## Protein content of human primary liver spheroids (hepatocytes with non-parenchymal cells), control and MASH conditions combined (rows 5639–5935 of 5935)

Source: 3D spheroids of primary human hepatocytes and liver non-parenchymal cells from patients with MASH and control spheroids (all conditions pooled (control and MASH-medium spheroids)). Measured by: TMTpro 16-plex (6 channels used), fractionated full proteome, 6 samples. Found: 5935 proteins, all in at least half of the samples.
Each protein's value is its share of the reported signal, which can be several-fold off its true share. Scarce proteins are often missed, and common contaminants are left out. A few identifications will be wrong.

Interferon-stimulated 20 kDa exonuclease-like 2 (ISG20L2)  1.7 ppm
DNA repair endonuclease XPF (ERCC4)  1.7 ppm
Fucose-1-phosphate guanylyltransferase (FPGT)  1.7 ppm
Ubiquitin-conjugating enzyme E2 E2 (UBE2E2)  1.7 ppm
RUN and FYVE domain-containing protein 2 (RUFY2)  1.7 ppm
Tectonin beta-propeller repeat-containing protein 1 (TECPR1)  1.7 ppm
Arf-GAP with GTPase, ANK repeat and PH domain-containing protein 3 (AGAP3)  1.7 ppm
Tetratricopeptide repeat protein 7A (TTC7A)  1.7 ppm
Protein yippee-like 5 (YPEL5)  1.7 ppm
Rap guanine nucleotide exchange factor 2 (RAPGEF2)  1.7 ppm
F-box only protein 38 (FBXO38)  1.7 ppm
Nonsense-mediated mRNA decay factor SMG5 (SMG5)  1.6 ppm
Proton-coupled folate transporter (SLC46A1)  1.6 ppm
Rho GTPase-activating protein 29 (ARHGAP29)  1.6 ppm
Phosphatidylinositol 3-kinase C2 domain-containing subunit gamma (PIK3C2G)  1.6 ppm
Corepressor interacting with RBPJ 1 (CIR1)  1.6 ppm
Actin-like protein 6A (ACTL6A/ACTL6B)  1.6 ppm
Mitochondrial import inner membrane translocase subunit Tim17-A (TIMM17A)  1.6 ppm
Mitogen-activated protein kinase kinase kinase 5 (MAP3K5)  1.6 ppm
R3H domain-containing protein 2 (R3HDM2)  1.6 ppm
ALK tyrosine kinase receptor (ALK)  1.6 ppm
Unconventional myosin-XIX (MYO19)  1.6 ppm
Protein Churchill (CHURC1)  1.6 ppm
Phosphatidylinositol 3,4,5-trisphosphate 3-phosphatase and dual-specificity protein phosphatase PTEN (PTEN)  1.6 ppm
U3 small nucleolar RNA-associated protein 18 homolog (UTP18)  1.6 ppm
F-BAR and double SH3 domains protein 1 (FCHSD1)  1.6 ppm
YTH domain-containing family protein 2 (YTHDF2)  1.6 ppm
SLIT-ROBO Rho GTPase-activating protein 2 (SRGAP2/SRGAP2B)  1.5 ppm
Ribosomal protein S6 kinase alpha-4 (RPS6KA4)  1.5 ppm
G protein-regulated inducer of neurite outgrowth 3 (GPRIN3)  1.5 ppm
Wee1-like protein kinase (WEE1)  1.5 ppm
Semaphorin-4G (SEMA4G)  1.5 ppm
Serine/threonine-protein kinase RIO2 (RIOK2)  1.5 ppm
Zinc finger CCCH-type with G patch domain-containing protein (ZGPAT)  1.5 ppm
Microtubule-associated serine/threonine-protein kinase 4 (MAST4)  1.5 ppm
AP-4 complex subunit epsilon-1 (AP4E1)  1.5 ppm
Chitinase-3-like protein 1 (CHI3L1)  1.5 ppm
Adhesion G protein-coupled receptor E5 (ADGRE5)  1.5 ppm
Zinc finger and BTB domain-containing protein 1 (ZBTB1)  1.5 ppm
Zinc transporter ZIP1 (SLC39A1)  1.5 ppm
Transmembrane gamma-carboxyglutamic acid protein 1 (PRRG1)  1.5 ppm
SRSF protein kinase 2 (SRPK2)  1.5 ppm
E3 ubiquitin-protein ligase MARCHF6 (MARCHF6)  1.5 ppm
EKC/KEOPS complex subunit GON7 (GON7)  1.5 ppm
Protein FAM89A (FAM89A)  1.5 ppm
HAUS augmin-like complex subunit 6 (HAUS6)  1.5 ppm
CREB-regulated transcription coactivator 3 (CRTC3)  1.5 ppm
THO complex subunit 6 (THOC6)  1.5 ppm
Ankyrin repeat domain-containing protein 27 (ANKRD27)  1.5 ppm
Triacylglycerol hydrolase DDHD2 (DDHD2)  1.4 ppm
Up-regulator of cell proliferation (URGCP)  1.4 ppm
Mitotic deacetylase-associated SANT domain protein (MIDEAS)  1.4 ppm
Amyloid-beta A4 precursor protein-binding family A member 3 (APBA3)  1.4 ppm
Laminin subunit alpha-4 (LAMA4)  1.4 ppm
Sorting nexin-13 (SNX13)  1.4 ppm
Transcription initiation factor IIE subunit beta (GTF2E2)  1.4 ppm
Histone deacetylase complex subunit SAP130 (SAP130)  1.4 ppm
Tumor protein D53 (TPD52L1)  1.4 ppm
ATPase WRNIP1 (WRNIP1)  1.4 ppm
F-box only protein 11 (FBXO11)  1.4 ppm
General transcription factor IIF subunit 1 (GTF2F1)  1.4 ppm
Cilia- and flagella-associated protein 410 (CFAP410)  1.4 ppm
Dystrobrevin beta (DTNB)  1.4 ppm
Ran-binding protein 9 (RANBP9)  1.4 ppm
Cleavage stimulation factor subunit 1 (CSTF1)  1.4 ppm
Smad nuclear-interacting protein 1 (SNIP1)  1.4 ppm
Segment polarity protein dishevelled homolog DVL-2 (DVL2)  1.4 ppm
Nck-associated protein 5-like (NCKAP5L)  1.4 ppm
Zinc finger CCHC-type and RNA-binding motif-containing protein 1 (ZCRB1)  1.3 ppm
Vacuolar protein sorting-associated protein 8 homolog (VPS8)  1.3 ppm
Cyclin-T2 (CCNT2)  1.3 ppm
Cytochrome P450 4V2 (CYP4V2)  1.3 ppm
Ras-related protein Rab-3A (RAB3A/RAB3C)  1.3 ppm
Thiamine transporter 2 (SLC19A3)  1.3 ppm
Transmembrane protein 186 (TMEM186)  1.3 ppm
Selenocysteine insertion sequence-binding protein 2 (SECISBP2)  1.3 ppm
Calcium homeostasis modulator protein 2 (CALHM2)  1.3 ppm
AP-5 complex subunit zeta-1 (AP5Z1)  1.3 ppm
tRNA-uridine aminocarboxypropyltransferase 1 (DTWD1)  1.3 ppm
Nuclear factor 1 X-type (NFIX)  1.3 ppm
Protein C1orf43 (C1orf43)  1.3 ppm
Serine/threonine-protein kinase TAO2 (TAOK2)  1.3 ppm
Transcription initiation factor TFIID subunit 4 (TAF4)  1.3 ppm
Protein spire homolog 1 (SPIRE1)  1.3 ppm
Eukaryotic translation initiation factor 4E-binding protein 1 (EIF4EBP1)  1.3 ppm
Arf-GAP with coiled-coil, ANK repeat and PH domain-containing protein 3 (ACAP3)  1.3 ppm
Target of EGR1 protein 1 (TOE1)  1.3 ppm
UMP-CMP kinase 2, mitochondrial (CMPK2)  1.3 ppm
Neurogenic locus notch homolog protein 3 (NOTCH3)  1.3 ppm
Kelch domain-containing protein 4 (KLHDC4)  1.3 ppm
Very large A-kinase anchor protein (CRYBG3)  1.2 ppm
RNA polymerase-associated protein LEO1 (LEO1)  1.2 ppm
Protein TASOR (TASOR)  1.2 ppm
Tumor necrosis factor receptor superfamily member 10D (TNFRSF10D)  1.2 ppm
Anaphase-promoting complex subunit 1 (ANAPC1)  1.2 ppm
Interleukin-1 receptor-associated kinase 1 (IRAK1)  1.2 ppm
CREB-binding protein (CREBBP)  1.2 ppm
ATPase family gene 2 protein homolog B (AFG2B)  1.2 ppm
Neurofascin (NFASC)  1.2 ppm
Phosphatidylinositol 4-phosphate 3-kinase C2 domain-containing subunit beta (PIK3C2B)  1.2 ppm
Aftiphilin (AFTPH)  1.2 ppm
Multidrug and toxin extrusion protein 1 (SLC47A1)  1.2 ppm
Cytoplasmic protein NCK2 (NCK2)  1.2 ppm
PH-interacting protein (PHIP)  1.2 ppm
DET1- and DDB1-associated protein 1 (DDA1)  1.2 ppm
DNA-directed RNA polymerase III subunit RPC6 (POLR3F)  1.2 ppm
Ataxin-1-like (ATXN1L)  1.2 ppm
Mediator of RNA polymerase II transcription subunit 12 (MED12)  1.2 ppm
Kinase suppressor of Ras 1 (KSR1)  1.2 ppm
Something about silencing protein 10 (UTP3)  1.2 ppm
Intraflagellar transport protein 140 homolog (IFT140)  1.2 ppm
Ubiquitin carboxyl-terminal hydrolase 32 (USP32/USP6)  1.2 ppm
Rho guanine nucleotide exchange factor 26 (ARHGEF26)  1.2 ppm
Interleukin-1 receptor antagonist protein (IL1RN)  1.2 ppm
Ribulose-phosphate 3-epimerase (RPE)  1.1 ppm
Dimethyladenosine transferase (DIMT1)  1.1 ppm
Homer protein homolog 2 (HOMER2)  1.1 ppm
Ubiquitin carboxyl-terminal hydrolase 28 (USP28)  1.1 ppm
HAUS augmin-like complex subunit 5 (HAUS5)  1.1 ppm
Dipeptidyl peptidase 8 (DPP8)  1.1 ppm
cAMP-dependent protein kinase type II-beta regulatory subunit (PRKAR2B)  1.1 ppm
Rho guanine nucleotide exchange factor 11 (ARHGEF11)  1.1 ppm
E3 ubiquitin-protein ligase Praja-2 (PJA2)  1.1 ppm
Golgi phosphoprotein 3-like (GOLPH3L)  1.1 ppm
Phosphatidate cytidylyltransferase 1 (CDS1)  1.1 ppm
Alpha-ketoglutarate-dependent dioxygenase alkB homolog 4 (ALKBH4)  1.1 ppm
F-box only protein 3 (FBXO3)  1.1 ppm
Rab9 effector protein with kelch motifs (RABEPK)  1.1 ppm
Ubiquitin-conjugating enzyme E2 E1 (UBE2E1)  1.1 ppm
Cytosolic phospholipase A2 gamma (PLA2G4C)  1.1 ppm
MLX-interacting protein (MLXIP)  1.1 ppm
Solute carrier family 23 member 2 (SLC23A2)  1 ppm
Taperin (TPRN)  1 ppm
Discoidin domain-containing receptor 2 (DDR2)  1 ppm
Zinc fingers and homeoboxes protein 2 (ZHX2/ZHX3)  1 ppm
Histone-lysine N-methyltransferase EHMT2 (EHMT2)  1 ppm
Basic helix-loop-helix ARNT-like protein 1 (BMAL1)  1 ppm
Signal-induced proliferation-associated protein 1 (SIPA1)  1 ppm
Latent-transforming growth factor beta-binding protein 3 (LTBP3)  1 ppm
Progesterone-induced-blocking factor 1 (PIBF1)  1 ppm
Zinc finger CCHC domain-containing protein 17 (ZCCHC17)  0.99 ppm
RNA-binding protein 7 (RBM7)  0.99 ppm
Syncoilin (SYNC)  0.99 ppm
Hypoxia-inducible factor 1-alpha inhibitor (HIF1AN)  0.98 ppm
Polycystin-2 (PKD2)  0.97 ppm
Ligand of Numb protein X 2 (LNX2)  0.97 ppm
Ras-related protein Rab-6B (RAB6B)  0.97 ppm
Activator of basal transcription 1 (ABT1)  0.96 ppm
Transcriptional regulator Kaiso (ZBTB33)  0.96 ppm
SUN domain-containing ossification factor (SUCO)  0.96 ppm
Serine/Arginine-related protein 53 (RSRC1)  0.96 ppm
E3 ubiquitin-protein ligase SMURF2 (SMURF2/SMURF1)  0.95 ppm
RNA-binding protein 42 (RBM42)  0.95 ppm
Carbohydrate sulfotransferase 7 (CHST7)  0.94 ppm
Sphingolipid delta(4)-desaturase DES1 (DEGS1)  0.94 ppm
Phosphatidylinositol-3,5-bisphosphate 3-phosphatase MTMR3 (MTMR3)  0.93 ppm
Muskelin (MKLN1)  0.92 ppm
Transmembrane protein 256 (TMEM256)  0.92 ppm
Coiled-coil domain-containing protein 71 (CCDC71)  0.92 ppm
SWI/SNF-related matrix-associated actin-dependent regulator of chromatin subfamily A-like protein 1 (SMARCAL1)  0.91 ppm
Adenosylhomocysteinase 3 (AHCYL2)  0.91 ppm
GRB2-associated-binding protein 1 (GAB1)  0.91 ppm
Protein argonaute-2 (AGO2)  0.9 ppm
Macrophage mannose receptor 1 (MRC1)  0.9 ppm
Uncharacterized protein FAM241A (FAM241A)  0.9 ppm
Transmembrane protein 201 (TMEM201)  0.89 ppm
Enhancer of mRNA-decapping protein 3 (EDC3)  0.89 ppm
Prefoldin subunit 4 (PFDN4)  0.89 ppm
Dysbindin domain-containing protein 1 (DBNDD1)  0.89 ppm
Spermatogenesis-associated serine-rich protein 2 (SPATS2)  0.88 ppm
Macrophage colony-stimulating factor 1 (CSF1)  0.87 ppm
RING1 and YY1-binding protein (RYBP)  0.86 ppm
Paired amphipathic helix protein Sin3b (SIN3B)  0.86 ppm
Melanophilin (MLPH)  0.86 ppm
Pleckstrin homology domain-containing family J member 1 (PLEKHJ1)  0.85 ppm
Kin of IRRE-like protein 1 (KIRREL1)  0.84 ppm
Nibrin (NBN)  0.83 ppm
AP-4 complex subunit mu-1 (AP4M1)  0.82 ppm
Caspase recruitment domain-containing protein 6 (CARD6)  0.81 ppm
DNA replication licensing factor MCM2 (MCM2)  0.8 ppm
NEDD4-binding protein 2-like 2 (N4BP2L2)  0.79 ppm
Deoxyhypusine synthase (DHPS)  0.79 ppm
MARVEL domain-containing protein 3 (MARVELD3)  0.78 ppm
Mitogen-activated protein kinase kinase kinase 11 (MAP3K11)  0.78 ppm
ADP-ribosylhydrolase ARH1 (ADPRH)  0.77 ppm
Polyamine-transporting ATPase 13A2 (ATP13A2)  0.77 ppm
Netrin-1 (NTN1)  0.77 ppm
Zinc finger protein 740 (ZNF740)  0.76 ppm
Thiamine-triphosphatase (THTPA)  0.75 ppm
Kinesin-like protein KIF16B (KIF16B)  0.74 ppm
Zinc finger protein with KRAB and SCAN domains 4 (ZKSCAN4)  0.74 ppm
Nuclear distribution protein nudE-like 1 (NDEL1)  0.74 ppm
Methyl-CpG-binding domain protein 4 (MBD4)  0.74 ppm
Mechanosensitive cation channel TMEM63B (TMEM63B)  0.74 ppm
Transcriptional adapter 3 (TADA3)  0.7 ppm
AF4/FMR2 family member 1 (AFF1)  0.7 ppm
Unconventional myosin-Vc (MYO5C)  0.69 ppm
Peptidylprolyl isomerase domain and WD repeat-containing protein 1 (PPWD1)  0.69 ppm
Protein prenyltransferase alpha subunit repeat-containing protein 1 (PTAR1)  0.69 ppm
ESF1 homolog (ESF1)  0.68 ppm
Proto-oncogene c-Rel (REL)  0.68 ppm
Anaphase-promoting complex subunit 7 (ANAPC7)  0.68 ppm
Exostosin-like 3 (EXTL3)  0.68 ppm
Store-operated calcium entry-associated regulatory factor (SARAF)  0.67 ppm
Remodeling and spacing factor 1 (RSF1)  0.67 ppm
Neugrin (NGRN)  0.66 ppm
Ubiquitin carboxyl-terminal hydrolase 13 (USP13)  0.65 ppm
MORC family CW-type zinc finger protein 3 (MORC3)  0.65 ppm
Zinc finger protein 8 (ZNF8/ZNF175)  0.63 ppm
Dedicator of cytokinesis protein 9 (DOCK9)  0.63 ppm
DIS3-like exonuclease 1 (DIS3L)  0.62 ppm
F-box only protein 4 (FBXO4)  0.62 ppm
Mitoguardin 2 (MIGA2)  0.62 ppm
Raftlin-2 (RFTN2)  0.61 ppm
Probable E3 ubiquitin-protein ligase HECTD4 (HECTD4)  0.6 ppm
WD repeat-containing protein 46 (WDR46)  0.6 ppm
DENN domain-containing protein 2B (DENND2B)  0.59 ppm
Anaphase-promoting complex subunit CDC26 (CDC26)  0.59 ppm
Serine/threonine-protein phosphatase 2B catalytic subunit gamma isoform (PPP3CC)  0.59 ppm
Speckle targeted PIP5K1A-regulated poly(A) polymerase (TUT1)  0.59 ppm
Ena/VASP-like protein (EVL)  0.58 ppm
Exportin-5 (XPO5)  0.58 ppm
Protein MMP24OS (MMP24OS)  0.57 ppm
Receptor-type tyrosine-protein phosphatase eta (PTPRJ)  0.57 ppm
Coordinator of PRMT5 and differentiation stimulator (COPRS)  0.56 ppm
Non-structural maintenance of chromosomes element 3 homolog (NSMCE3)  0.55 ppm
A disintegrin and metalloproteinase with thrombospondin motifs 4 (ADAMTS4)  0.54 ppm
Cytochrome P450 2S1 (CYP2S1)  0.54 ppm
E3 SUMO-protein ligase PIAS1 (PIAS1)  0.53 ppm
U11/U12 small nuclear ribonucleoprotein 48 kDa protein (SNRNP48)  0.52 ppm
Probable RNA-binding protein 19 (RBM19)  0.51 ppm
FERM domain-containing protein 8 (FRMD8)  0.5 ppm
Exosome complex component RRP40 (EXOSC3)  0.49 ppm
mRNA (2'-O-methyladenosine-N(6)-)-methyltransferase (PCIF1)  0.49 ppm
Transmembrane protein 168 (TMEM168)  0.48 ppm
E3 ubiquitin-protein ligase RING1 (RING1)  0.46 ppm
Ras association domain-containing protein 8 (RASSF8)  0.46 ppm
Lysine-specific demethylase 5A (KDM5A)  0.46 ppm
Proline-serine-threonine phosphatase-interacting protein 1 (PSTPIP1)  0.45 ppm
DNA replication licensing factor MCM3 (MCM3)  0.45 ppm
Mucolipin-1 (MCOLN1)  0.45 ppm
Protein Shroom2 (SHROOM2)  0.43 ppm
TNF receptor-associated factor 3 (TRAF3)  0.41 ppm
Zinc finger protein 579 (ZNF579)  0.39 ppm
Negative elongation factor E (NELFE)  0.38 ppm
Microtubule cross-linking factor 1 (MTCL1/MTCL3)  0.37 ppm
E3 ubiquitin-protein ligase RNF146 (RNF146)  0.36 ppm
Pro-neuregulin-1, membrane-bound isoform (NRG1/NRG2)  0.36 ppm
Probable tRNA(His) guanylyltransferase (THG1L)  0.35 ppm
Twinkle mtDNA helicase (TWNK)  0.34 ppm
Proprotein convertase subtilisin/kexin type 5 (PCSK5)  0.34 ppm
PHD finger protein 11 (PHF11)  0.33 ppm
ETS domain-containing transcription factor ERF (ERF/ERFL/ETV3L/…)  0.33 ppm
Chondroitin sulfate proteoglycan 4 (CSPG4)  0.32 ppm
Ragulator complex protein LAMTOR4 (LAMTOR4)  0.32 ppm
Guanine nucleotide-binding protein G(I)/G(S)/G(O) subunit gamma-7 (GNG7)  0.32 ppm
Casein kinase II subunit beta (CSNK2B)  0.31 ppm
PHD finger protein 14 (PHF14)  0.3 ppm
Retinoblastoma-like protein 2 (RBL2)  0.3 ppm
SWI/SNF-related matrix-associated actin-dependent regulator of chromatin subfamily B member 1 (SMARCB1)  0.29 ppm
U3 small nucleolar RNA-associated protein 4 homolog (UTP4)  0.29 ppm
Cytosolic endo-beta-N-acetylglucosaminidase (ENGASE)  0.29 ppm
Uncharacterized protein NKAPD1 (NKAPD1)  0.28 ppm
Dual serine/threonine and tyrosine protein kinase (DSTYK)  0.28 ppm
Stimulator of interferon genes protein (STING1)  0.25 ppm
Kelch domain-containing protein 7A (KLHDC7A)  0.25 ppm
Histone deacetylase 4 (HDAC4)  0.24 ppm
Krev interaction trapped protein 1 (KRIT1)  0.24 ppm
E3 ubiquitin-protein ligase TRIM11 (TRIM11)  0.24 ppm
ALS2 C-terminal-like protein (ALS2CL)  0.23 ppm
Poly(ADP-ribose) glycohydrolase (PARG)  0.23 ppm
Adiponectin receptor protein 1 (ADIPOR1)  0.22 ppm
Nuclear envelope pore membrane protein POM 121 (POM121/POM121C/POM121B)  0.22 ppm
Kelch-like protein 42 (KLHL42)  0.21 ppm
Survival motor neuron protein (SMN1)  0.2 ppm
RRP15-like protein (RRP15)  0.19 ppm
BAG family molecular chaperone regulator 4 (BAG4)  0.18 ppm
Proteasome assembly chaperone 1 (PSMG1)  0.18 ppm
Vacuolar ATPase assembly protein VMA22 (VMA22)  0.15 ppm
Transmembrane protein 115 (TMEM115)  0.15 ppm
Solute carrier family 12 member 9 (SLC12A9)  0.15 ppm
Glia maturation factor gamma (GMFG)  0.15 ppm
Angiomotin-like protein 1 (AMOTL1)  0.14 ppm
Leukocyte receptor cluster member 9 (LENG9)  0.13 ppm
WD repeat-containing protein 55 (WDR55)  0.11 ppm
Threonine--tRNA ligase 2, cytoplasmic (TARS3)  0.11 ppm
Heat shock protein beta-7 (HSPB7)  0.1 ppm
POC1 centriolar protein homolog B (POC1B)  0.1 ppm
Limb region 1 protein homolog (LMBR1)  0.091 ppm
Ubiquitin-associated protein 1 (UBAP1)  0.061 ppm
Papilin (PAPLN)  0.058 ppm
Exosome complex component RRP4 (EXOSC2)  0.056 ppm
Ras-related protein Rab-3D (RAB3D)  0.055 ppm
Spermatogenesis-associated protein 2-like protein (SPATA2L)  0.023 ppm
F-box/WD repeat-containing protein 8 (FBXW8)  0.021 ppm
Unconventional prefoldin RPB5 interactor 1 (URI1)  0.021 ppm
Zinc finger BED domain-containing protein 3 (ZBED3)  0.0079 ppm